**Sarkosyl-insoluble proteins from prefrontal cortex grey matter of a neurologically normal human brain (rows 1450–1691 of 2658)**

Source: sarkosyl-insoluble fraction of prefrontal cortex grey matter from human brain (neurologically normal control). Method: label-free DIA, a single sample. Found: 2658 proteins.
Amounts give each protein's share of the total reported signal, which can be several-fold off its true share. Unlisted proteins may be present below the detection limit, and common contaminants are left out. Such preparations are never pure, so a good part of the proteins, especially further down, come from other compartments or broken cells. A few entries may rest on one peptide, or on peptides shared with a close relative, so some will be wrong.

Gene	Protein name	Abundance (ppm)
SF3B3	Splicing factor 3B subunit 3	74
CEP57L1	Centrosomal protein CEP57L1	74
EPHB2	Ephrin type-B receptor 2	74
TRMT10C	tRNA methyltransferase 10 homolog C	74
DLG1	Disks large homolog 1	74
PITRM1	Presequence protease, mitochondrial	74
PTK2	Focal adhesion kinase 1	74
DOCK7	Dedicator of cytokinesis protein 7	74
RRM2B	Ribonucleoside-diphosphate reductase subunit M2 B	74
SNRNP40	U5 small nuclear ribonucleoprotein 40 kDa protein	74
RAB4A/RAB4B	Ras-related protein Rab-4A	73
CAMKK2	Calcium/calmodulin-dependent protein kinase kinase 2	73
PDE8B	High affinity cAMP-specific and IBMX-insensitive 3',5'-cyclic phosphodiesterase 8B	73
ITCH	E3 ubiquitin-protein ligase Itchy homolog	73
TF	Serotransferrin	73
QKI	KH domain-containing RNA-binding protein QKI	73
ARHGEF6	Rho guanine nucleotide exchange factor 6	73
SIPA1	Signal-induced proliferation-associated protein 1	73
SPIB	Transcription factor Spi-B	73
ZSCAN18	Zinc finger and SCAN domain-containing protein 18	73
DDX23	Probable ATP-dependent RNA helicase DDX23	73
EIF3B	Eukaryotic translation initiation factor 3 subunit B	73
DTNA	Dystrobrevin alpha	73
TFAM	Transcription factor A, mitochondrial	73
MAPK9	Mitogen-activated protein kinase 9	73
RPS2	Small ribosomal subunit protein uS5	73
ATP6V0B	V-type proton ATPase 21 kDa proteolipid subunit c''	73
SARDH	Sarcosine dehydrogenase, mitochondrial	73
POLDIP3	Polymerase delta-interacting protein 3	72
CRTC3	CREB-regulated transcription coactivator 3	72
NT5DC2	5'-nucleotidase domain-containing protein 2	72
NDUFV2	NADH dehydrogenase [ubiquinone] flavoprotein 2, mitochondrial	72
RIC8A	Chaperone Ric-8A	72
HAGH	Hydroxyacylglutathione hydrolase, mitochondrial	72
SMCHD1	Structural maintenance of chromosomes flexible hinge domain-containing protein 1	72
PTPN23	Tyrosine-protein phosphatase non-receptor type 23	72
MTPAP	Poly(A) RNA polymerase, mitochondrial	72
C8orf82	UPF0598 protein C8orf82	72
NOA1	Nitric oxide-associated protein 1	72
ZNF462	Zinc finger protein 462	72
TERF2IP	Telomeric repeat-binding factor 2-interacting protein 1	72
STXBP5L	Syntaxin-binding protein 5-like	71
SYNPO	Synaptopodin	71
DIS3	Exosome complex exonuclease RRP44	71
SLC8A1	Sodium/calcium exchanger 1	71
NPM1	Nucleophosmin	71
PTBP3	Polypyrimidine tract-binding protein 3	71
COQ6	Ubiquinone biosynthesis monooxygenase COQ6, mitochondrial	71
FERRY3	Ferry endosomal RAB5 effector complex subunit 3	71
CAPZA2	F-actin-capping protein subunit alpha-2	71
AFG1L	AFG1-like ATPase	71
VPS33A	Vacuolar protein sorting-associated protein 33A	71
UBA6	Ubiquitin-like modifier-activating enzyme 6	71
GATB	Glutamyl-tRNA(Gln) amidotransferase subunit B, mitochondrial	71
QRSL1	Glutamyl-tRNA(Gln) amidotransferase subunit A, mitochondrial	71
TAMM41	Phosphatidate cytidylyltransferase, mitochondrial	71
GCC2	GRIP and coiled-coil domain-containing protein 2	71
RAB15	Ras-related protein Rab-15	70
RNH1	Ribonuclease inhibitor	70
CLPX	ATP-dependent clpX-like chaperone, mitochondrial	70
EIF3D	Eukaryotic translation initiation factor 3 subunit D	70
PTPN5	Tyrosine-protein phosphatase non-receptor type 5	70
CYFIP2	Cytoplasmic FMR1-interacting protein 2	70
SH3GL2	Endophilin-A1	70
HDHD5	Haloacid dehalogenase-like hydrolase domain-containing 5	70
HSDL1	Inactive hydroxysteroid dehydrogenase-like protein 1	70
RGS7	Regulator of G-protein signaling 7	70
MLC1	Membrane protein MLC1	70
PTPRT	Receptor-type tyrosine-protein phosphatase T	70
USP14	Ubiquitin carboxyl-terminal hydrolase 14	70
STOML2	Stomatin-like protein 2, mitochondrial	70
DAZAP2	DAZ-associated protein 2	70
AKT2	RAC-beta serine/threonine-protein kinase	70
MCCC2	Methylcrotonoyl-CoA carboxylase beta chain, mitochondrial	70
PRMT8	Protein arginine N-methyltransferase 8	70
TARS2	Threonine--tRNA ligase, mitochondrial	70
BCKDHA	2-oxoisovalerate dehydrogenase subunit alpha, mitochondrial	69
PHPT1	14 kDa phosphohistidine phosphatase	69
DNAJC30	DnaJ homolog subfamily C member 30, mitochondrial	69
KYAT1	Kynurenine--oxoglutarate transaminase 1	69
NBEA	Neurobeachin	69
PLXNA1	Plexin-A1	69
PRICKLE1	Prickle-like protein 1	69
DIP2C	Disco-interacting protein 2 homolog C	69
SAMHD1	Deoxynucleoside triphosphate triphosphohydrolase SAMHD1	69
PRKCI	Protein kinase C iota type	69
PPFIA4	Liprin-alpha-4	69
ARHGEF7	Rho guanine nucleotide exchange factor 7	69
MARK4	MAP/microtubule affinity-regulating kinase 4	69
C2CD5	C2 domain-containing protein 5	69
MRPL1	Large ribosomal subunit protein uL1m	69
LAMTOR3	Ragulator complex protein LAMTOR3	69
MAGED2	Melanoma-associated antigen D2	69
DISP1	Protein dispatched homolog 1	68
RAP1GAP2	Rap1 GTPase-activating protein 2	68
MRPS11	Small ribosomal subunit protein uS11m	68
PNPLA8	Calcium-independent phospholipase A2-gamma	68
RPLP1	Large ribosomal subunit protein P1	68
MAOB	Amine oxidase [flavin-containing] B	68
CTTN	Src substrate cortactin	68
BCAS3	BCAS3 microtubule associated cell migration factor	68
MT-ND4	NADH-ubiquinone oxidoreductase chain 4	68
MAP6D1	MAP6 domain-containing protein 1	68
SLC12A2	Solute carrier family 12 member 2	68
CAD	Multifunctional protein CAD	68
TAX1BP3	Tax1-binding protein 3	68
ARHGDIB	Rho GDP-dissociation inhibitor 2	68
MAT2A	S-adenosylmethionine synthase isoform type-2	68
FBXL20	F-box/LRR-repeat protein 20	68
RIMBP2	RIMS-binding protein 2	68
GTF2I	General transcription factor II-I	68
DNM1L	Dynamin-1-like protein	68
LGALS3	Galectin-3	68
RNF31	E3 ubiquitin-protein ligase RNF31	67
CPEB4	Cytoplasmic polyadenylation element-binding protein 4	67
MT-ND5	NADH-ubiquinone oxidoreductase chain 5	67
PYGM	Glycogen phosphorylase, muscle form	67
MRPL37	Large ribosomal subunit protein mL37	67
ANK1	Ankyrin-1	67
BDH1	D-beta-hydroxybutyrate dehydrogenase, mitochondrial	67
TTC9B	Tetratricopeptide repeat protein 9B	67
LMAN2	Vesicular integral-membrane protein VIP36	67
EIF3L	Eukaryotic translation initiation factor 3 subunit L	67
CPEB2	Cytoplasmic polyadenylation element-binding protein 2	67
PPM1K	Protein phosphatase Mn(2+)-dependent 1K	67
DYNC1I1	Cytoplasmic dynein 1 intermediate chain 1	67
NIT1	Deaminated glutathione amidase	67
HIP1R	Huntingtin-interacting protein 1-related protein	67
GYG2	Glycogenin-2	67
PRRT3	Proline-rich transmembrane protein 3	67
NAV1	Neuron navigator 1	67
AGAP1	Arf-GAP with GTPase, ANK repeat and PH domain-containing protein 1	66
TRIM63/TRIM54/TRIM55	E3 ubiquitin-protein ligase TRIM63	66
TLCD1	TLC domain-containing protein 1	66
SELENOW	Selenoprotein W	66
SH2D3A	SH2 domain-containing protein 3A	66
SLC25A12	Electrogenic aspartate/glutamate antiporter SLC25A12, mitochondrial	66
OR7C1	Olfactory receptor 7C1	66
MMUT	Methylmalonyl-CoA mutase, mitochondrial	66
SHPK	Sedoheptulokinase	66
NACA/NACA4P	Nascent polypeptide-associated complex subunit alpha, muscle-specific form	66
TUSC2	Tumor suppressor candidate 2	66
ADAM22	Disintegrin and metalloproteinase domain-containing protein 22	66
MAP2K6	Dual specificity mitogen-activated protein kinase kinase 6	66
RCAN2	Calcipressin-2	66
PGS1	CDP-diacylglycerol--glycerol-3-phosphate 3-phosphatidyltransferase, mitochondrial	66
IL1RAPL1	Interleukin-1 receptor accessory protein-like 1	66
MAGED4	Melanoma-associated antigen D4	66
ETNPPL	Ethanolamine-phosphate phospho-lyase	66
GJA1	Gap junction alpha-1 protein	66
CELF6	CUGBP Elav-like family member 6	66
BAIAP3	BAI1-associated protein 3	65
OPHN1	Oligophrenin-1	65
PALS1	Protein PALS1	65
UNC5A	Netrin receptor UNC5A	65
SLIRP	SRA stem-loop-interacting RNA-binding protein, mitochondrial	65
FAM169A	Soluble lamin-associated protein of 75 kDa	65
CSK	Tyrosine-protein kinase CSK	65
ACSS3	Acyl-CoA synthetase short-chain family member 3, mitochondrial	65
SRPRA	Signal recognition particle receptor subunit alpha	65
LAP3	Cytosol aminopeptidase	65
MOB2	MOB kinase activator 2	65
DDX42	ATP-dependent RNA helicase DDX42	65
PPP2R2D	Serine/threonine-protein phosphatase 2A 55 kDa regulatory subunit B delta isoform	65
CYB5R1	NADH-cytochrome b5 reductase 1	65
CRACDL	CRACD-like protein	64
USP9X	Ubiquitin carboxyl-terminal hydrolase 9X	64
NADK2	NAD kinase 2, mitochondrial	64
ESYT2	Extended synaptotagmin-2	64
CHUK	Inhibitor of nuclear factor kappa-B kinase subunit alpha	64
RAB11FIP2	Rab11 family-interacting protein 2	64
SRR	Serine racemase	64
GPS1	COP9 signalosome complex subunit 1	64
RBSN	Rabenosyn-5	64
MRTFB	Myocardin-related transcription factor B	64
ARPC5L	Actin-related protein 2/3 complex subunit 5-like protein	63
MRPL2	Large ribosomal subunit protein uL2m	63
BPGM	Bisphosphoglycerate mutase	63
STUB1	E3 ubiquitin-protein ligase CHIP	63
VPS8	Vacuolar protein sorting-associated protein 8 homolog	63
SCAI	Protein SCAI	63
CHMP5	Charged multivesicular body protein 5	63
ANKRD13D	Ankyrin repeat domain-containing protein 13D	63
ABLIM3	Actin-binding LIM protein 3	63
TMED10	Transmembrane emp24 domain-containing protein 10	63
NME2	Nucleoside diphosphate kinase B	63
PLEKHA5	Pleckstrin homology domain-containing family A member 5	63
MRPL55	Large ribosomal subunit protein mL55	63
BAG5	BAG family molecular chaperone regulator 5	63
GTPBP3	5-taurinomethyluridine-[tRNA] synthase subunit GTPB3, mitochondrial	63
RELA	Transcription factor p65	63
ECSIT	Evolutionarily conserved signaling intermediate in Toll pathway, mitochondrial	63
GPNMB	Transmembrane glycoprotein NMB	63
MAP4K3	Mitogen-activated protein kinase kinase kinase kinase 3	63
TRAPPC10	Trafficking protein particle complex subunit 10	62
NCAM2	Neural cell adhesion molecule 2	62
TOMM20	Mitochondrial import receptor subunit TOM20 homolog	62
FSD1L	FSD1-like protein	62
RTN4IP1	NAD(P)H oxidoreductase RTN4IP1, mitochondrial	62
AP1B1	AP-1 complex subunit beta-1	62
GLS2	Glutaminase liver isoform, mitochondrial	62
PPIL3	Peptidyl-prolyl cis-trans isomerase-like 3	62
MRS2	Magnesium transporter MRS2 homolog, mitochondrial	62
ARHGAP44	Rho GTPase-activating protein 44	62
SEH1L	Nucleoporin SEH1	62
HS1BP3	HCLS1-binding protein 3	62
ACSL6	Long-chain-fatty-acid--CoA ligase 6	62
SBDS	Ribosome maturation protein SBDS	62
TNPO3	Transportin-3	62
CCT6B	T-complex protein 1 subunit zeta-2	61
LGI1	Leucine-rich glioma-inactivated protein 1	61
CSNK1G2	Casein kinase I isoform gamma-2	61
RPS6KA5	Ribosomal protein S6 kinase alpha-5	61
MIB2	E3 ubiquitin-protein ligase MIB2	61
VCP	Transitional endoplasmic reticulum ATPase	61
NAT8L	N-acetylaspartate synthetase	61
MMAB	Corrinoid adenosyltransferase MMAB	61
NISCH	Nischarin	61
KIF5C	Kinesin heavy chain isoform 5C	61
CD47	Leukocyte surface antigen CD47	61
CACNG8	Voltage-dependent calcium channel gamma-8 subunit	61
NUMA1	Nuclear mitotic apparatus protein 1	61
LDHB	L-lactate dehydrogenase B chain	61
TRIM36	E3 ubiquitin-protein ligase TRIM36	61
DDX19A	ATP-dependent RNA helicase DDX19A	61
DDX3Y	ATP-dependent RNA helicase DDX3Y	61
RPS4X	Small ribosomal subunit protein eS4, X isoform	60
RAP1BL	Ras-related protein Rap-1b-like protein	60
RBM22	Pre-mRNA-splicing factor RBM22	60
SELENOO	Protein adenylyltransferase SelO, mitochondrial	60
GIGYF2	GRB10-interacting GYF protein 2	60
ISCU	Iron-sulfur cluster assembly enzyme ISCU	60
SHC3	SHC-transforming protein 3	60
AASS	Alpha-aminoadipic semialdehyde synthase, mitochondrial	60
HDAC6	Protein deacetylase HDAC6	60
JUP	Junction plakoglobin	60
DDX39B	Spliceosome RNA helicase DDX39B	60
YJEFN3	YjeF N-terminal domain-containing protein 3	60
ACAA2	3-ketoacyl-CoA thiolase, mitochondrial	60
SYT17	Synaptotagmin-17	60
MAPK8	Mitogen-activated protein kinase 8	60
LTA4H	Leukotriene A-4 hydrolase	60